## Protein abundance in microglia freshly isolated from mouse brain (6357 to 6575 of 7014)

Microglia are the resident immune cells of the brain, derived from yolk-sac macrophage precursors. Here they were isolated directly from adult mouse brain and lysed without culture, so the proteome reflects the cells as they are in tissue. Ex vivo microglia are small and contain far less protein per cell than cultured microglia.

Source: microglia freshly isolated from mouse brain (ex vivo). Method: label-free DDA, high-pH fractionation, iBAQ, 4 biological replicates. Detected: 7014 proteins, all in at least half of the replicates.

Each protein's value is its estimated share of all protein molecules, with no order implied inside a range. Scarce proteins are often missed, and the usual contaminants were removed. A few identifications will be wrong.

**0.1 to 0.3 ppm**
Gene name,Name
Abcb11,Bile salt export pump
Abcc10,ATP-binding cassette sub-family C member 10
Abl1,Tyrosine-protein kinase ABL1
Acss3,"Acyl-CoA synthetase short-chain family member 3, mitochondrial"
Adck5,Uncharacterized aarF domain-containing protein kinase 5
Aebp2,Zinc finger protein AEBP2
Afap1l1,Actin filament-associated protein 1-like 1
Akt3,RAC-gamma serine/threonine-protein kinase
Amt,"Aminomethyltransferase, mitochondrial"
Anapc10,Anaphase-promoting complex subunit 10
Ankib1,Ankyrin repeat and IBR domain-containing protein 1
Ankrd13d,Ankyrin repeat domain-containing protein 13D
Apobec2,C->U-editing enzyme APOBEC-2
Appbp2,Amyloid protein-binding protein 2
Arid5b,AT-rich interactive domain-containing protein 5B
Asah2,Neutral ceramidase
Asap3,"Arf-GAP with SH3 domain, ANK repeat and PH domain-containing protein 3"
Atp6v1g2,V-type proton ATPase subunit G 2
Atxn7,Ataxin-7
Azi2,5-azacytidine-induced protein 2
Bcan,Brevican core protein
Bcl2,Apoptosis regulator Bcl-2
Bdp1,Transcription factor TFIIIB component B'' homolog
Bend3,BEN domain-containing protein 3
Bod1,Biorientation of chromosomes in cell division protein 1
Camkk1,Calcium/calmodulin-dependent protein kinase kinase 1
Carmil1,F-actin-uncapping protein LRRC16A
Casp4,Caspase-4
Ccdc141,Coiled-coil domain-containing protein 141
Ccdc88c,Protein Daple
Ccnd3,G1/S-specific cyclin-D3
Ccpg1,Cell cycle progression protein 1
Cd33,Myeloid cell surface antigen CD33
Cdc42bpa,Serine/threonine-protein kinase MRCK alpha
Cdh13,Cadherin-13
Cdt1,DNA replication factor Cdt1
Cep162,Centrosomal protein of 162 kDa
Cep78,Centrosomal protein of 78 kDa
Cep97,Centrosomal protein of 97 kDa
Cfap74,Cilia- and flagella-associated protein 74
Chd3,Chromodomain helicase DNA binding protein 3
Chd6,Chromodomain-helicase-DNA-binding protein 6
Cmtr2,Cap-specific mRNA (nucleoside-2'-O-)-methyltransferase 2
Col18a1,Collagen alpha-1(XVIII) chain
Coq8a,"Atypical kinase COQ8A, mitochondrial"
Coro2b,Coronin-2B
Cpne6,Copine-6
Csgalnact2,Chondroitin sulfate N-acetylgalactosaminyltransferase 2
Cyp4f14,Leukotriene-B4 omega-hydroxylase 3
Dag1,Dystroglycan 1
Dcaf12,DDB1- and CUL4-associated factor 12
Dclk1,Serine/threonine-protein kinase DCLK1
Def8,Differentially expressed in FDCP 8
Dennd1b,DENN domain-containing protein 1B
Depdc5,GATOR1 complex protein DEPDC5
Dhrsx,Polyprenol dehydrogenase
Dip2c,Dip2c protein
Dlg3,Disks large homolog 3
Dnajb5,DnaJ homolog subfamily B member 5
Dnajb9,DnaJ homolog subfamily B member 9
Dnajc30,"DnaJ homolog subfamily C member 30, mitochondrial"
Dnmbp,Dynamin-binding protein
Dtna,Dystrobrevin alpha
Dtx2,Probable E3 ubiquitin-protein ligase DTX2
Dus1l,tRNA-dihydrouridine(16/17) synthase [NAD(P)(+)]-like
Dusp15,Dual specificity protein phosphatase 15
Dusp28,Dual specificity phosphatase 28
Efcab14,EF-hand calcium-binding domain-containing protein 14
Efhd1,EF-hand domain-containing protein D1
Eif1b,Eukaryotic translation initiation factor 1b
Eola1,Protein EOLA1
Fam114a1,Protein Noxp20
Fam169a,Soluble lamin-associated protein of 75 kDa
Fbxo21,F-box only protein 21
Fkbp10,Peptidyl-prolyl cis-trans isomerase FKBP10
Frmpd3,FERM and PDZ domain containing 3
Gad1,Glutamate decarboxylase 1
Gan,Gigaxonin
Gdap1,Ganglioside-induced differentiation-associated protein 1
Ggt1,Glutathione hydrolase 1 proenzyme
Gid4,Glucose-induced degradation protein 4 homolog
Gimap9,GTPase IMAP family member 9
Gnaz,Guanine nucleotide-binding protein G(z) subunit alpha
Gpatch2,G patch domain-containing protein 2
Gpatch3,G patch domain-containing protein 3
Grid2,"Glutamate receptor ionotropic, delta-2"
Gucy1b1,Guanylate cyclase soluble subunit beta-1
Hddc3,"Guanosine-3',5'-bis(diphosphate) 3'-pyrophosphohydrolase MESH1"
Hipk1,Homeodomain-interacting protein kinase 1
Hlx,H2.0-like homeobox protein
Hpca,Neuron-specific calcium-binding protein hippocalcin
Igfbp3,Insulin-like growth factor-binding protein 3
Ikbke,Inhibitor of nuclear factor kappa-B kinase subunit epsilon
Inpp5e,Phosphatidylinositol polyphosphate 5-phosphatase type IV
Iqcb1,IQ calmodulin-binding motif-containing protein 1
Irf4,Interferon regulatory factor 4
Itga3,Integrin alpha-3
Itpripl2,"Inositol 1,4,5-trisphosphate receptor-interacting protein-like 2"
Jmjd8,JmjC domain-containing protein 8
Kdm7a,Lysine-specific demethylase 7A
Kiaa1328,Protein hinderin
Lgi1,Leucine-rich glioma-inactivated protein 1
Lifr,Leukemia inhibitory factor receptor
Lrrc20,Leucine-rich repeat-containing protein 20
Maml1,Mastermind-like protein 1
Mark4,MAP/microtubule affinity-regulating kinase 4
Mcoln1,Mucolipin-1
Me3,"NADP-dependent malic enzyme, mitochondrial"
Mettl17,"Ribosome assembly protein METTL17, mitochondrial"
Mettl18,Histidine protein methyltransferase 1 homolog
Micu1,"Calcium uptake protein 1, mitochondrial"
Mier2,Mesoderm induction early response protein 2
Mlc1,Membrane protein MLC1
Mrm1,"rRNA methyltransferase 1, mitochondrial"
Mrs2,"Magnesium transporter MRS2 homolog, mitochondrial"
Msantd2,Myb/SANT-like DNA-binding domain-containing protein 2
Mthfr,Methylenetetrahydrofolate reductase (NADPH)
Myo16,Unconventional myosin-XVI
Myorg,Myogenesis-regulating glycosidase
Nav1,Neuron navigator 1
Nav2,Neuron navigator 2
Ncaph2,Condensin-2 complex subunit H2
Ncs1,Neuronal calcium sensor 1
Ndc80,Kinetochore protein NDC80 homolog
Nek1,Serine/threonine-protein kinase Nek1
Nell2,Protein kinase C-binding protein NELL2
Nf2,Merlin
Nfat5,Nuclear factor of activated T-cells 5
Nsmaf,Protein FAN
Nufip1,FMR1-interacting protein NUFIP1
Obi1,ORC ubiquitin ligase 1
Ocrl,Inositol polyphosphate 5-phosphatase OCRL
Palmd,Palmdelphin
Pals1,Protein PALS1
Pawr,PRKC apoptosis WT1 regulator protein
Pde7a,"High affinity 3',5'-cyclic-AMP phosphodiesterase 7A"
Pecam1,Platelet endothelial cell adhesion molecule
Pex5l,PEX5-related protein
Phc1,Polyhomeotic-like protein 1
Phf24,PHD finger protein 24
Pigl,N-acetylglucosaminyl-phosphatidylinositol de-N-acetylase
Pkd2,Polycystin-2
Plekhf1,Pleckstrin homology domain-containing family F member 1
Plekhg5,Pleckstrin homology domain-containing family G member 5
Pls1,Plastin-1
Pms2,Mismatch repair endonuclease PMS2
Pnpla6,Patatin-like phospholipase domain-containing protein 6
Pomk,Protein O-mannose kinase
Pou3f4/Pou3f3/Pou3f2/…,"POU domain, class 3, transcription factor 4"
Ppp2r5b,Serine/threonine-protein phosphatase 2A 56 kDa regulatory subunit beta isoform
Prkn,E3 ubiquitin-protein ligase parkin
Prr14l,Proline rich 14-like
Prrc2b,Protein PRRC2B
Prrt2,Proline-rich transmembrane protein 2
Prune2,Protein prune homolog 2
Psd3,PH and SEC7 domain-containing protein 3
Pstk,L-seryl-tRNA(Sec) kinase
Ptgis,Prostacyclin synthase
Ptprk,Receptor-type tyrosine-protein phosphatase kappa
Q8BN57,Protein C3orf33 homolog
R3hdm2,R3H domain-containing protein 2
Rassf8,Ras association domain-containing protein 8
Relb,Transcription factor RelB
Repin1,DNA-binding protein REPIN1
Retsat,"All-trans-retinol 13,14-reductase"
Rgs14,Regulator of G-protein signaling 14
Rnf166,E3 ubiquitin-protein ligase RNF166
Rnft1,E3 ubiquitin-protein ligase RNFT1
Rtn4rl1,Reticulon-4 receptor-like 1
Rubcn,Run domain Beclin-1-interacting and cysteine-rich domain-containing protein
Sbno2,Protein strawberry notch homolog 2
Sesn1,Sestrin-1
Setd5,Histone-lysine N-methyltransferase SETD5
Shq1,Protein SHQ1 homolog
Shroom2,Protein Shroom2
Skil,Ski-like protein
Slbp,Histone RNA hairpin-binding protein
Slc25a42,Mitochondrial coenzyme A transporter SLC25A42
Slc39a4,Zinc transporter ZIP4
Slc8b1,Mitochondrial sodium/calcium exchanger protein
Sorcs2,VPS10 domain-containing receptor SorCS2
Spock1,Testican-1
Sppl2b,Signal peptide peptidase-like 2B
Sppl3,Signal peptide peptidase-like 3
Spryd3,SPRY domain containing 3
Ston2,Stonin-2
Stxbp4,Syntaxin-binding protein 4
Sugp2,SURP and G-patch domain-containing protein 2
Syt2,Synaptotagmin-2
Tasl,TLR adapter interacting with SLC15A4 on the lysosome
Tasor2,Protein TASOR 2
Tbc1d20,TBC1 domain family member 20
Tbc1d22b,"TBC1 domain family, member 22B"
Tbc1d31,TBC1 domain family member 31
Tbc1d9,TBC1 domain family member 9
Ten1,CST complex subunit TEN1
Tlr12,Toll-like receptor 12
Tmco4,Transmembrane and coiled-coil domain-containing protein 4
Tmem35a,Novel acetylcholine receptor chaperone
Tnfrsf14,Tumor necrosis factor receptor superfamily member 14
Tnfrsf21,Tumor necrosis factor receptor superfamily member 21
Tns2,Tensin-2
Tpbgl,Trophoblast glycoprotein-like
Traf3ip2,E3 ubiquitin ligase TRAF3IP2
Ttc28,Tetratricopeptide repeat protein 28
Ubxn8,UBX domain-containing protein 8
Ugcg,Ceramide glucosyltransferase
Vash1,Tubulinyl-Tyr carboxypeptidase 1
Zbtb34,Zinc finger and BTB domain containing 34
Zcchc7,Zinc finger CCHC domain-containing protein 7
Zgrf1,5'-3' DNA helicase ZGRF1
Zmiz2,Zinc finger MIZ domain-containing protein 2
Zmym5,Zinc finger MYM-type protein 5
Znf414,Zinc finger protein 414
Znf526,Zinc finger protein 526
Znf728,Zinc finger protein 728
Znhit2,Zinc finger HIT domain-containing protein 2
Zscan2,Zinc finger and SCAN domain-containing protein 2
Zswim6,Zinc finger SWIM domain-containing protein 6